# Triticum aestivum LOC123169679 (T-complex protein 1 subunit epsilon) [A0A3B6TMW9]

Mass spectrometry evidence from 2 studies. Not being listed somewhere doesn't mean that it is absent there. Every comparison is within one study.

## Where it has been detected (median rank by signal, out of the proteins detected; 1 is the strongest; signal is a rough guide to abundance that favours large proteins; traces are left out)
- root | rank 260 of 6100 (1 study)
- leaf | rank 390 of 4100 (1 study)

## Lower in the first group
- leaves of hydroponically grown wheat seedlings (cultivar Leningradskaya 6); drought (20% PEG-6000, 8 days) vs control: 1.5x (n=3)